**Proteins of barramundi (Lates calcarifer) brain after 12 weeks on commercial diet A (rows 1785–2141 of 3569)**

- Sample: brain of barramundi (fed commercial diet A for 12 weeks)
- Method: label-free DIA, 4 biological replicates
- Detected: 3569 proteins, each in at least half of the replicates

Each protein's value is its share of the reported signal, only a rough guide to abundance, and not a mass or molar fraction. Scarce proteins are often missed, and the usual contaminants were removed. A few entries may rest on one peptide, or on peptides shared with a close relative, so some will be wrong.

- capza1a – F-actin-capping protein subunit alpha — 32 ppm
- A0A4W6BM90 – Ectonucleotide pyrophosphatase/phosphodiesterase 2 — 32 ppm
- CRYL1 – Crystallin, lambda 1 — 32 ppm
- asmt2 – Acetylserotonin O-methyltransferase (EC 2.1.1.4) (Hydroxyindole O-methyltransferase) — 32 ppm
- OSGEP – N(6)-L-threonylcarbamoyladenine synthase (EC 2.3.1.234) (N6-L-threonylcarbamoyladenine synthase) — 32 ppm
- KTN1 – Kinectin 1 (Kinectin isoform X1) — 32 ppm
- A0A4W6CY05 – Ig-like domain-containing protein — 32 ppm
- SLC25A10 – Mitochondrial dicarboxylate carrier (Solute carrier family 25 member 10b) — 31 ppm
- PDK4 – Protein-serine/threonine kinase (EC 2.7.11.-) — 31 ppm
- ACADS – short-chain acyl-CoA dehydrogenase (EC 1.3.8.1) (Butyryl-CoA dehydrogenase) — 31 ppm
- NEO1 – Neogenin 1a — 31 ppm
- CAB39L – Calcium binding protein 39-like — 31 ppm
- A0A4W6D213 – H15 domain-containing protein — 31 ppm
- NPTX1 – Neuronal pentraxin-1 — 31 ppm
- ECPAS – Ecm29 proteasome adaptor and scaffold (Proteasome adapter and scaffold protein ECM29) — 31 ppm
- RAB23 – RAB23, member RAS oncogene family (Ras-related protein Rab-23) — 31 ppm
- FN3KRP – protein-ribulosamine 3-kinase (EC 2.7.1.172) — 31 ppm
- RBX1 – cullin-RING-type E3 NEDD8 transferase (EC 2.3.2.32) — 31 ppm
- COPS6 – COP9 signalosome complex subunit 6 — 31 ppm
- ABCD3 – ATP-binding cassette, sub-family D (ALD), member 3a — 31 ppm
- HNMT – Histamine N-methyltransferase — 31 ppm
- AGPAT3 – 1-acylglycerol-3-phosphate O-acyltransferase 3 — 31 ppm
- PSMD14 – Proteasome 26S subunit, non-ATPase 14 — 31 ppm
- A0A4W6EPI8 – Ig-like domain-containing protein — 31 ppm
- LOC108883916 – non-specific serine/threonine protein kinase (EC 2.7.11.1) — 31 ppm
- RPS24 – 40S ribosomal protein S24 — 31 ppm
- AP3D1 – Adaptor related protein complex 3 subunit delta 1 — 31 ppm
- ADCYAP1R1 – Adenylate cyclase activating polypeptide 1a (pituitary) receptor type I — 31 ppm
- ARHGAP35 – Rho GTPase-activating protein 35 — 31 ppm
- PITPNA – Phosphatidylinositol transfer protein alpha isoform — 31 ppm
- dhrs4 – Dehydrogenase/reductase (SDR family) member 4 — 31 ppm
- PTPRE – protein-tyrosine-phosphatase (EC 3.1.3.48) — 31 ppm
- RBKS – Ribokinase (RK) (EC 2.7.1.15) — 31 ppm
- C17orf75 – Chromosome 17 open reading frame 75 — 31 ppm
- PPP1CA – Serine/threonine-protein phosphatase (EC 3.1.3.16) — 31 ppm
- GSPT1 – Eukaryotic peptide chain release factor GTP-binding subunit ERF3A (G1 to S phase transition 1) — 30 ppm
- RPS28 – Small ribosomal subunit protein eS28 (40S ribosomal protein S28) — 30 ppm
- STXBP5L – Syntaxin binding protein 5L (Syntaxin-binding protein 5-like isoform X1) — 30 ppm
- DUSP23 – Dual specificity phosphatase 23a (Dual specificity protein phosphatase 23b) — 30 ppm
- HIP1 – Huntingtin interacting protein 1 — 30 ppm
- PVALB – Parvalbumin — 30 ppm
- MAP1LC3B2 – Microtubule-associated protein 1 light chain 3 beta — 30 ppm
- LINGO1 – Leucine rich repeat and Ig domain containing 1b — 30 ppm
- MECR – Enoyl-[acyl-carrier-protein] reductase, mitochondrial (EC 1.3.1.104) (2-enoyl thioester reductase) — 30 ppm
- CNTNAP2 – Contactin associated protein 2 — 30 ppm
- PDCD6 – Programmed cell death 6 — 30 ppm
- CYTB – Cytochrome b — 30 ppm
- CASP3 – Caspase-3 (EC 3.4.22.56) — 30 ppm
- GFPT1 – glutamine--fructose-6-phosphate transaminase (isomerizing) (EC 2.6.1.16) — 30 ppm
- OMG – Oligodendrocyte myelin glycoprotein — 30 ppm
- A0A4W6F680 – Tensin 1 — 30 ppm
- EFHD2 – EF-hand domain family, member D2 (EF-hand domain-containing protein D2) — 30 ppm
- PLXNB2 – Plexin b2a, tandem duplicate 1 — 30 ppm
- rem2 – GTP-binding protein REM 2 (RAS (RAD and GEM)-like GTP binding 2) — 30 ppm
- LOC108883731 – Mitochondrial fission factor — 30 ppm
- A0A4W6EH31 – Apolipoprotein A-IV (Apolipoprotein A4) — 30 ppm
- SKP1 – S-phase kinase-associated protein 1 — 30 ppm
- ABI1 – Abl-interactor 1b — 30 ppm
- cmc1 – COX assembly mitochondrial protein — 30 ppm
- PDPK1 – 3-phosphoinositide-dependent protein kinase 1 (EC 2.7.11.1) — 30 ppm
- REEP5 – Receptor expression-enhancing protein — 30 ppm
- LOC108885345 – Aspartyl/asparaginyl beta-hydroxylase isoform X4 — 30 ppm
- IMPDH – Inosine-5'-monophosphate dehydrogenase (IMP dehydrogenase) (IMPD) (IMPDH) (EC 1.1.1.205) — 30 ppm
- calr3b – Calreticulin — 30 ppm
- MAGI1 – Membrane associated guanylate kinase, WW and PDZ domain containing 1b — 30 ppm
- LOC108874072 – Lysosome membrane protein 2 isoform X2 — 30 ppm
- LOC108878708 – Hyaluronan and proteoglycan link protein 1 — 30 ppm
- A0A4W6EU05 – Uncharacterized protein — 30 ppm
- MTHFD1 – C-1-tetrahydrofolate synthase, cytoplasmic (EC 1.5.1.5) (EC 3.5.4.9) (EC 6.3.4.3) — 29 ppm
- GRIA2 – Glutamate receptor — 29 ppm
- LOC108878468 – Cytotoxic granule associated RNA binding protein TIA1 isoform X1 — 29 ppm
- EIF3D – Eukaryotic translation initiation factor 3 subunit D (eIF3d) (Eukaryotic translation initiation factor 3 subunit 7) — 29 ppm
- ARCN1 – Coatomer subunit delta — 29 ppm
- CPNE5 – Copine Va — 29 ppm
- PGRMC1 – Membrane-associated progesterone receptor component 1 — 29 ppm
- HM13 – Histocompatibility (minor) 13 (Minor histocompatibility antigen H13 isoform X1) — 29 ppm
- A0A4W6C532 – Non-selective voltage-gated ion channel VDAC3 — 29 ppm
- AGT – Angiotensinogen (Serpin A8) — 29 ppm
- ARVCF – ARVCF delta catenin family member b — 29 ppm
- SARM1 – NAD(+) hydrolase SARM1 (EC 3.2.2.6) (NADP(+) hydrolase SARM1) (Sterile alpha and TIR motif-containing protein 1) — 29 ppm
- rbbp4 – Histone-binding protein RBBP4 — 29 ppm
- UQCRB – Cytochrome b-c1 complex subunit 7 — 29 ppm
- LAP3 – Cytosol aminopeptidase — 29 ppm
- GPD1 – Glycerol-3-phosphate dehydrogenase — 29 ppm
- SPR – Sepiapterin reductase (EC 1.1.1.153) — 29 ppm
- rab42a – RAB42, member RAS oncogene family a (Ras-related protein Rab-42a) — 29 ppm
- EIF3H – Eukaryotic translation initiation factor 3 subunit H (eIF3h) (Eukaryotic translation initiation factor 3 subunit 3) (eIF-3 gamma) (eIF3 p40 subunit) — 29 ppm
- LOC108882017 – RNA binding motif protein 4.3 (RNA-binding protein 4B) — 29 ppm
- DGKH – Diacylglycerol kinase (DAG kinase) (EC 2.7.1.107) — 29 ppm
- AGPS – Alkylglycerone-phosphate synthase (Alkyl-DHAP synthase) (EC 2.5.1.26) — 29 ppm
- SERPINI1 – Neuroserpin — 29 ppm
- OTUB1 – Ubiquitin thioesterase (EC 3.4.19.12) — 29 ppm
- UBA5 – Ubiquitin-like modifier-activating enzyme 5 (UFM1-activating enzyme) — 29 ppm
- HNRNPK – Heterogeneous nuclear ribonucleoprotein K — 29 ppm
- A0A4W6FAJ3 – Serine/threonine-protein phosphatase 2A 55 kDa regulatory subunit B — 29 ppm
- COL1A2 – Collagen, type I, alpha 2 — 29 ppm
- LOC108891004 – Complement C1q tumor necrosis factor-related protein 1-like — 29 ppm
- CSNK1A1 – non-specific serine/threonine protein kinase (EC 2.7.11.1) — 29 ppm
- A0A4W6F1W9 – Coiled-coil domain containing 136b — 28 ppm
- ACHE – Carboxylic ester hydrolase (EC 3.1.1.-) — 28 ppm
- LOC108901752 – Histone H1 — 28 ppm
- ACAN – Aggrecan core protein (Cartilage-specific proteoglycan core protein) — 28 ppm
- LOC108899821 – ATP binding cassette subfamily D member 2 (ATP-binding cassette sub-family D member 2) — 28 ppm
- CAPN2 – Calpain 2, (m/II) large subunit b — 28 ppm
- PRDX4 – thioredoxin-dependent peroxiredoxin (EC 1.11.1.24) — 28 ppm
- OAT – Ornithine aminotransferase (EC 2.6.1.13) — 28 ppm
- ABHD16A – Abhydrolase domain containing 16A, phospholipase (Phosphatidylserine lipase ABHD16A) — 28 ppm
- SCO1 – Synthesis of cytochrome C oxidase 1 — 28 ppm
- PLXNA4 – Plexin A4 — 28 ppm
- cbln12 – Cerebellin 12 — 28 ppm
- DGKA – Diacylglycerol kinase (DAG kinase) (EC 2.7.1.107) — 28 ppm
- GRIPAP1 – GRIP1 associated protein 1 — 28 ppm
- NUMBL – Numb-like protein — 28 ppm
- A0A4W6DZC4 – Antifreeze protein type IV — 28 ppm
- LOC108887893 – proton-translocating NAD(P)(+) transhydrogenase (EC 7.1.1.1) — 28 ppm
- ALPL – Alkaline phosphatase (EC 3.1.3.1) — 28 ppm
- SNRNP70 – U1 small nuclear ribonucleoprotein 70 kDa — 28 ppm
- PANK4 – 4'-phosphopantetheine phosphatase (Inactive pantothenic acid kinase 4) — 28 ppm
- NPLOC4 – NPL4 homolog, ubiquitin recognition factor — 28 ppm
- HSD17B8 – Estradiol 17-beta-dehydrogenase 8 (Hydroxysteroid (17-beta) dehydrogenase 8) — 28 ppm
- ndufb4 – NADH dehydrogenase [ubiquinone] 1 beta subcomplex subunit 4 (Complex I-B15) (NADH-ubiquinone oxidoreductase B15 subunit) — 28 ppm
- A0A4W6CWY9 – non-specific serine/threonine protein kinase (EC 2.7.11.1) — 28 ppm
- DECR1 – 2,4-dienoyl CoA reductase 1, mitochondrial (2,4-dienoyl-CoA reductase, mitochondrial) — 28 ppm
- apool – MICOS complex subunit — 28 ppm
- CLDN19 – Claudin — 28 ppm
- EIF1 – Eukaryotic translation initiation factor 1 — 27 ppm
- A0A4W6DMT4 – Arsenite methyltransferase (EC 2.1.1.137) — 27 ppm
- PLIN2 – Perilipin — 27 ppm
- SAE1 – SUMO-activating enzyme subunit 1 (SUMO1 activating enzyme subunit 1) — 27 ppm
- beta2M – Beta-2-microglobulin — 27 ppm
- MYEF2 – Myelin expression factor 2 — 27 ppm
- PITHD1 – PITH (C-terminal proteasome-interacting domain of thioredoxin-like) domain containing 1 (PITH domain-containing protein 1) — 27 ppm
- PGBD5 – PiggyBac transposable element derived 5 — 27 ppm
- uqcrh – Ubiquinol-cytochrome c reductase hinge protein — 27 ppm
- LOC108874422 – Interleukin 1 receptor accessory protein — 27 ppm
- A0A4W6C1B4 – Ig-like domain-containing protein — 27 ppm
- akt3b – non-specific serine/threonine protein kinase (EC 2.7.11.1) — 27 ppm
- PTPN11 – Tyrosine-protein phosphatase non-receptor type (EC 3.1.3.48) — 27 ppm
- LOC108877927 – Tetraspanin 2b — 27 ppm
- GSTZ1 – maleylacetoacetate isomerase (EC 5.2.1.2) — 27 ppm
- CAD – Carbamoyl-phosphate synthetase 2, aspartate transcarbamylase, and dihydroorotase — 27 ppm
- PTGS1 – Prostaglandin G/H synthase 1 (EC 1.14.99.1) (Cyclooxygenase-1) (Prostaglandin H2 synthase 1) (Prostaglandin-endoperoxide synthase 1) — 27 ppm
- REPS1 – RALBP1 associated Eps domain containing 1 (RalBP1-associated Eps domain-containing protein 1 isoform X1) — 27 ppm
- MRPL1 – 39S ribosomal protein L1, mitochondrial (Mitochondrial ribosomal protein L1) — 27 ppm
- LOC108883697 – Cytochrome b-c1 complex subunit 6, mitochondrial — 27 ppm
- MAGI2 – Membrane associated guanylate kinase, WW and PDZ domain containing 2 — 27 ppm
- PCYT1B – choline-phosphate cytidylyltransferase (EC 2.7.7.15) — 27 ppm
- A0A4W6FNA5 – Myosin, heavy chain b — 27 ppm
- TXNDC12 – Thioredoxin domain-containing protein 12 (EC 1.8.4.2) — 27 ppm
- yes1 – Tyrosine-protein kinase (EC 2.7.10.2) — 27 ppm
- SYPL2 – Synaptophysin-like 2a — 27 ppm
- BCL2L1 – BCL2 like 1 (Bcl-2-like protein 1) — 27 ppm
- PTS – 6-pyruvoyl tetrahydrobiopterin synthase (EC 4.2.3.12) — 27 ppm
- ANKFY1 – Ankyrin repeat and FYVE domain containing 1 (Rabankyrin-5) — 26 ppm
- IARS1 – isoleucine--tRNA ligase (EC 6.1.1.5) (Isoleucyl-tRNA synthetase) — 26 ppm
- LOC108887317 – Adaptin ear-binding coat-associated protein 1 (NECAP endocytosis-associated protein 1) — 26 ppm
- PTPRN2 – Protein tyrosine phosphatase receptor type N2 (Receptor-type tyrosine-protein phosphatase N2) — 26 ppm
- PTPRA – Receptor-type tyrosine-protein phosphatase alpha (EC 3.1.3.48) — 26 ppm
- DPM1 – Dolichol-phosphate mannosyltransferase subunit 1 (EC 2.4.1.83) — 26 ppm
- EIF4G1 – Eukaryotic translation initiation factor 4 gamma 1 — 26 ppm
- A0A4W6CKP7 – Ig-like domain-containing protein — 26 ppm
- CZIB – CXXC motif containing zinc binding protein — 26 ppm
- SSR1 – Translocon-associated protein subunit alpha (TRAP-alpha) (Signal sequence receptor subunit alpha) — 26 ppm
- PPM1B – Protein phosphatase, Mg2+/Mn2+ dependent, 1Ba — 26 ppm
- EEF1D – Eukaryotic translation elongation factor 1 delta b (guanine nucleotide exchange protein) — 26 ppm
- RSU1 – Ras suppressor protein 1 — 26 ppm
- LOC108900458 – Rho-related GTP-binding protein RhoA-C — 26 ppm
- NUDC – Nuclear migration protein nudC (Nuclear distribution protein C homolog) — 26 ppm
- NMT1 – Glycylpeptide N-tetradecanoyltransferase (EC 2.3.1.97) — 26 ppm
- ADSS2 – Adenylosuccinate synthetase isozyme 2 — 26 ppm
- UBE2O – Ubiquitin conjugating enzyme E2 O — 26 ppm
- MOB2 – MOB kinase activator 2a — 26 ppm
- NRXN3 – Neurexin 3a — 26 ppm
- A0A4W6D6I1 – Ig-like domain-containing protein — 26 ppm
- ephx5 – Epoxide hydrolase (EC 3.3.2.9) — 26 ppm
- cmtm7 – CKLF-like MARVEL transmembrane domain containing 7 (CKLF-like MARVEL transmembrane domain-containing protein 7) — 26 ppm
- FKBP8 – peptidylprolyl isomerase (EC 5.2.1.8) — 26 ppm
- arf1 – ADP-ribosylation factor — 26 ppm
- BPGM – Phosphoglycerate mutase (EC 5.4.2.11) (EC 5.4.2.4) — 26 ppm
- VPS33A – VPS33A core subunit of CORVET and HOPS complexes — 26 ppm
- RHOT2 – Mitochondrial Rho GTPase (EC 3.6.5.-) — 25 ppm
- WASF3 – Wiskott-Aldrich syndrome protein family member (WASP family protein member) — 25 ppm
- ABCE1 – ATP-binding cassette, sub-family E (OABP), member 1 — 25 ppm
- ALDH3B2 – Aldehyde dehydrogenase — 25 ppm
- GBA2 – Non-lysosomal glucosylceramidase (NLGase) (EC 3.2.1.45) — 25 ppm
- GYG1 – glycogenin glucosyltransferase (EC 2.4.1.186) — 25 ppm
- A0A4W6CSF2 – Collagen, type I, alpha 1a — 25 ppm
- prune2 – Protein prune homolog 2 (BNIP2 motif-containing molecule at the C-terminal region 1) — 25 ppm
- SCLY – Selenocysteine lyase (EC 4.4.1.16) — 25 ppm
- PPP6R2 – Protein phosphatase 6 regulatory subunit 2 — 25 ppm
- A0A4W6FSP4 – SH3 domain-containing protein — 25 ppm
- CDIPT – CDP-diacylglycerol--inositol 3-phosphatidyltransferase (EC 2.7.8.11) — 25 ppm
- EML1 – EMAP like 1 — 25 ppm
- A0A4W6GA69 – PALM2 and AKAP2 fusion — 25 ppm
- SH3GL3 – Endophilin-A3a isoform X2 (SH3-domain GRB2-like 3a) — 25 ppm
- FN1 – Fibronectin — 25 ppm
- CACNA1A – Voltage-dependent P/Q-type calcium channel subunit alpha-1A (Voltage-gated calcium channel subunit alpha Cav2.1) — 25 ppm
- SH3PXD2B – SH3 and PX domain-containing protein 2B isoform X2 (SH3 and PX domains 2B) — 25 ppm
- SACM1L – SAC1 like phosphatidylinositide phosphatase — 25 ppm
- ILVBL – 2-hydroxyacyl-CoA lyase 2 (Acetolactate synthase-like protein) (IlvB-like protein) — 25 ppm
- A0A4W6CRI5 – Serine/threonine-protein phosphatase (EC 3.1.3.16) — 25 ppm
- hk2 – Hexokinase-2 (EC 2.7.1.1) (Hexokinase type II) — 25 ppm
- CBX1 – Chromobox 1 (Chromobox protein homolog 1b isoform X2) — 25 ppm
- PTPN5 – protein-tyrosine-phosphatase (EC 3.1.3.48) — 25 ppm
- GDAP1 – Ganglioside-induced differentiation-associated protein 1 — 25 ppm
- VPS13C – Vacuolar protein sorting 13 homolog C — 25 ppm
- A0A4W6F244 – Ig-like domain-containing protein — 25 ppm
- MAP7D1 – MAP7 domain containing 1 (MAP7 domain-containing protein 1a isoform X1) — 25 ppm
- TMEM163 – Transmembrane protein 163a — 25 ppm
- LOC108891705 – Large neutral amino acids transporter small subunit 1 isoform X1 (Solute carrier family 7 member 5) — 25 ppm
- PRMT1 – type I protein arginine methyltransferase (EC 2.1.1.319) — 24 ppm
- A0A4W6F0C2 – Acylamino-acid-releasing enzyme (EC 3.4.19.1) (Acyl-peptide hydrolase) (Acylaminoacyl-peptidase) — 24 ppm
- wbp4 – WW domain-binding protein 4 — 24 ppm
- LOC108897288 – Glutathione S-transferase omega — 24 ppm
- EIF3I – Eukaryotic translation initiation factor 3 subunit I (eIF3i) (Eukaryotic translation initiation factor 3 subunit 2) (eIF-3-beta) (eIF3 p36) — 24 ppm
- LCMT1 – Leucine carboxyl methyltransferase 1 (EC 2.1.1.233) — 24 ppm
- LMNB1 – Lamin-B1 — 24 ppm
- A0A4W6F6G0 – LRRCT domain-containing protein — 24 ppm
- A0A4W6EEQ4 – ELKS/RAB6-interacting/CAST family member 1 — 24 ppm
- A0A4W6D5Z7 – protein-tyrosine-phosphatase (EC 3.1.3.48) — 24 ppm
- AFMID – Arylformamidase — 24 ppm
- ces2b – Carboxylic ester hydrolase (EC 3.1.1.-) — 24 ppm
- CYTH2 – Cytohesin-2 (PH, SEC7 and coiled-coil domain-containing protein 2) — 24 ppm
- ppp1r2 – Protein phosphatase 1, regulatory (inhibitor) subunit 2 (Protein phosphatase inhibitor 2 isoform X2) — 24 ppm
- A0A4W6CZJ7 – cysteine--tRNA ligase (EC 6.1.1.16) (Cysteinyl-tRNA synthetase) — 24 ppm
- rplp2 – Large ribosomal subunit protein P2 (60S acidic ribosomal protein P2) — 24 ppm
- DHRS11 – Dehydrogenase/reductase 11a (Dehydrogenase/reductase SDR family member 11a) — 24 ppm
- TFG – Protein TFG isoform X1 (Trafficking from ER to golgi regulator) — 24 ppm
- SBF1 – Myotubularin-related protein 5 isoform X5 (SET binding factor 1) — 24 ppm
- SYNPR – Synaptoporin — 24 ppm
- KIF5C – Kinesin-like protein — 24 ppm
- FARSA – phenylalanine--tRNA ligase (EC 6.1.1.20) — 24 ppm
- A0A4W6CP01 – Ig-like domain-containing protein — 24 ppm
- A0A4W6DFW3 – Zinc finger piccolo-type domain-containing protein — 24 ppm
- ERP44 – Endoplasmic reticulum protein 44 — 24 ppm
- LOC108884223 – GTP-binding protein Rheb — 24 ppm
- CAMSAP3 – Calmodulin regulated spectrin associated protein family member 3 — 24 ppm
- HNRNPA3 – Heterogeneous nuclear ribonucleoprotein A3 — 24 ppm
- A0A4W6CNR5 – Si:ch73-132f6.5 — 24 ppm
- AACS – Acetoacetyl-CoA synthetase (EC 6.2.1.16) — 24 ppm
- ABHD10 – Palmitoyl-protein thioesterase ABHD10, mitochondrial — 24 ppm
- CPVL – Carboxypeptidase vitellogenic like (Probable serine carboxypeptidase CPVL) — 24 ppm
- LOC108899129 – Si:ch73-233f7.7 — 24 ppm
- CUL3 – Cullin-3 — 24 ppm
- RTCB – RNA-splicing ligase RtcB homolog (EC 6.5.1.8) (3'-phosphate/5'-hydroxy nucleic acid ligase) — 24 ppm
- PUF60 – Poly-U binding splicing factor b — 24 ppm
- RAB5A – RAB5A, member RAS oncogene family, b — 24 ppm
- vsnl1b – Visinin-like protein 1 — 24 ppm
- GMDS – GDP-mannose 4,6-dehydratase (EC 4.2.1.47) (GDP-D-mannose dehydratase) — 23 ppm
- TMEM65 – Transmembrane protein 65 — 23 ppm
- NDUFB10 – NADH dehydrogenase [ubiquinone] 1 beta subcomplex subunit 10 (Complex I-PDSW) (NADH-ubiquinone oxidoreductase PDSW subunit) — 23 ppm
- ECHDC3 – Enoyl-CoA hydratase domain-containing protein 3, mitochondrial — 23 ppm
- CACNG1 – Voltage-dependent calcium channel gamma-1 subunit (Dihydropyridine-sensitive L-type, skeletal muscle calcium channel subunit gamma) — 23 ppm
- GET4 – Guided entry of tail-anchored proteins factor 4 — 23 ppm
- A0A4W6C155 – Programmed cell death 4a — 23 ppm
- KHSRP – KH-type splicing regulatory protein — 23 ppm
- DHTKD1 – 2-oxoadipate dehydrogenase complex component E1 — 23 ppm
- PIP4K2B – Phosphatidylinositol-5-phosphate 4-kinase type 2 beta — 23 ppm
- RAB21 – Ras-related protein Rab-21 — 23 ppm
- A0A4W6CUP8 – Calpastatin (Calpain inhibitor) — 23 ppm
- TRAPPC3 – Trafficking protein particle complex subunit — 23 ppm
- A0A4W6FPI7 – KN motif and ankyrin repeat domains 4 — 23 ppm
- ENOPH1 – Enolase-phosphatase E1 (EC 3.1.3.77) (2,3-diketo-5-methylthio-1-phosphopentane phosphatase) (MASA homolog) — 23 ppm
- NAE1 – NEDD8-activating enzyme E1 regulatory subunit — 23 ppm
- SET – SET nuclear proto-oncogene b — 23 ppm
- wbp2nl – Postacrosomal sheath WW domain-binding protein (WBP2 N-terminal like) — 23 ppm
- RIC8B – Synembryn (Protein Ric-8) — 23 ppm
- CALB1 – Calbindin — 23 ppm
- rbp5 – Retinol binding protein 1a, cellular (Retinol-binding protein 5) — 23 ppm
- GHITM – Growth hormone-inducible transmembrane protein — 23 ppm
- slc6a22.1 – Transporter — 23 ppm
- KIF1B – Kinesin family member 1B — 23 ppm
- pvalb5 – Parvalbumin — 23 ppm
- GRK3 – G protein-coupled receptor kinase (EC 2.7.11.-) — 23 ppm
- TOP2A – DNA topoisomerase 2 (EC 5.6.2.2) — 23 ppm
- VAPA – Vesicle-associated membrane protein-associated protein A — 23 ppm
- IPO7 – Importin 7 — 23 ppm
- cfi – trypsin (EC 3.4.21.4) — 23 ppm
- A0A4W6CII6 – VWFA domain-containing protein — 23 ppm
- MYH10 – Myosin heavy chain 10 — 23 ppm
- PRUNE1 – Exopolyphosphatase PRUNE1 isoform X2 (Prune exopolyphosphatase) — 23 ppm
- CAMK1 – Calcium/calmodulin dependent protein kinase I — 23 ppm
- chl1b – Cell adhesion molecule L1-like b — 23 ppm
- PCYOX1L – Prenylcysteine oxidase 1 like (Prenylcysteine oxidase-like) — 22 ppm
- IMPA1 – Inositol-1-monophosphatase (EC 3.1.3.25) — 22 ppm
- ARL15 – ADP-ribosylation factor-like 15a — 22 ppm
- BGN – Biglycan — 22 ppm
- LRP1 – LDL receptor related protein 1 — 22 ppm
- MYO6 – Unconventional myosin-VI (Unconventional myosin-6) — 22 ppm
- ca14 – Carbonic anhydrase 14 isoform X1 (Carbonic anhydrase XIV) — 22 ppm
- RO60 – 60 kDa SS-A/Ro ribonucleoprotein (Ro60, Y RNA binding protein) — 22 ppm
- SGSM1 – Small G protein signaling modulator 1 — 22 ppm
- hnrnpa1b – Heterogeneous nuclear ribonucleoprotein A1a — 22 ppm
- EPS15L1 – Epidermal growth factor receptor pathway substrate 15 like 1 (Epidermal growth factor receptor substrate 15-like 1 isoform X5) — 22 ppm
- TANC2 – Tetratricopeptide repeat, ankyrin repeat and coiled-coil containing 2 — 22 ppm
- ACSL3 – long-chain-fatty-acid--CoA ligase (EC 6.2.1.3) — 22 ppm
- COPG2 – Coatomer subunit gamma — 22 ppm
- ATP9A – Phospholipid-transporting ATPase (EC 7.6.2.1) — 22 ppm
- LOC108882799 – MOB kinase activator 1B — 22 ppm
- FECH – Ferrochelatase (EC 4.98.1.1) — 22 ppm
- EEA1 – Early endosome antigen 1 — 22 ppm
- DHDH – Trans-1,2-dihydrobenzene-1,2-diol dehydrogenase — 22 ppm
- ISCU – Iron-sulfur cluster assembly enzyme b (Iron-sulfur cluster assembly scaffold protein IscU) — 22 ppm
- ARIH1 – RBR-type E3 ubiquitin transferase (EC 2.3.2.31) — 22 ppm
- RNF7 – cullin-RING-type E3 NEDD8 transferase (EC 2.3.2.32) — 22 ppm
- ABR – ABR activator of RhoGEF and GTPase — 22 ppm
- RP2 – Protein XRP2 — 22 ppm
- TPM2 – Tropomyosin 2 (beta) — 22 ppm
- calub – Calumenin-B — 22 ppm
- slc2a3b – Solute carrier family 2 member 3b — 21 ppm
- WIPI2 – WD repeat domain, phosphoinositide interacting 2 — 21 ppm
- GIPC1 – GIPC PDZ domain containing family, member 1 (PDZ domain-containing protein GIPC1) — 21 ppm
- A0A4W6FFV3 – Uncharacterized protein — 21 ppm
- TMEM214 – Transmembrane protein 214 — 21 ppm
- PDP1 – [Pyruvate dehydrogenase [acetyl-transferring]]-phosphatase 1, mitochondrial — 21 ppm
- NCLN – BOS complex subunit NCLN — 21 ppm
- MMS19 – MMS19 nucleotide excision repair protein — 21 ppm
- LOC108878770 – Betaine--homocysteine S-methyltransferase 1 — 21 ppm
- SLC25A29 – Mitochondrial basic amino acids transporter (Solute carrier family 25 member 29) — 21 ppm
- ABCB4 – ATP-binding cassette, sub-family B (MDR/TAP), member 4 — 21 ppm
- SMC1A – Structural maintenance of chromosomes protein — 21 ppm
- PPM1G – protein-serine/threonine phosphatase (EC 3.1.3.16) — 21 ppm
- si:dkey-12e7.4 – C-factor (Si:dkey-12e7.4) — 21 ppm
- A0A4W6DV76 – Kinesin family member 1A — 21 ppm
- RABL6 – RAB, member RAS oncogene family like 6 — 21 ppm
- EXOC2 – Exocyst complex component 2 — 21 ppm
- EFR3B – EFR3 homolog B — 21 ppm
- MIEN1 – Selenoprotein W, 2b — 21 ppm
- LOC108889816 – Cytochrome c oxidase subunit 5B, mitochondrial (Cytochrome c oxidase subunit 5B2) — 21 ppm
- AFDN – Afadin, adherens junction formation factor — 21 ppm
- s100v2 – S100 calcium binding protein V2 — 21 ppm
- A0A4W6EST9 – SEC24 homolog C, COPII coat complex component — 21 ppm
- ppm1h – Protein phosphatase 1H (Protein phosphatase, Mg2+/Mn2+ dependent, 1H) — 21 ppm
- CAPNS1 – Calpain small subunit 1 — 21 ppm
- INPP5J – Inositol polyphosphate-5-phosphatase J — 21 ppm
- STARD10 – START domain-containing protein 10 (StAR-related lipid transfer (START) domain containing 10) — 21 ppm
- A0A4W6DUE3 – Histone H2B — 21 ppm
- DST – Dystonin — 21 ppm
- UNC13A – Unc-13 homolog A (C. elegans) — 21 ppm
- TRIO – Trio Rho guanine nucleotide exchange factor a — 21 ppm
- SRP54 – Signal recognition particle 54 kDa protein — 21 ppm
- GRPEL1 – GrpE protein homolog — 21 ppm
- A0A4W6C4L3 – ATP synthase subunit e, mitochondrial — 21 ppm
- LARS1 – leucine--tRNA ligase (EC 6.1.1.4) (Leucyl-tRNA synthetase) — 21 ppm
- VPS4A – vesicle-fusing ATPase (EC 3.6.4.6) — 21 ppm
- HEBP2 – Heme binding protein 2 — 21 ppm
- dtnbp1b – Dystrobrevin binding protein 1b — 21 ppm
- ARMT1 – Sugar phosphate phosphatase (EC 2.1.1.-) (EC 3.1.3.-) — 21 ppm
- TMOD3 – Tropomodulin 2 — 21 ppm
- A0A4W6DSB1 – Hypoxanthine phosphoribosyltransferase 1, like — 20 ppm
- PPA2 – inorganic diphosphatase (EC 3.6.1.1) — 20 ppm
- A0A4W6FTU8 – Uncharacterized protein — 20 ppm
- HYOU1 – Hypoxia up-regulated protein 1 — 20 ppm
- RAB4B – Ras-related protein Rab-4 — 20 ppm
- grsf1 – G-rich RNA sequence binding factor 1 (G-rich sequence factor 1) — 20 ppm
- A0A4W6BVJ9 – Macro domain-containing protein — 20 ppm
- STRN3 – Striatin, calmodulin binding protein 3 — 20 ppm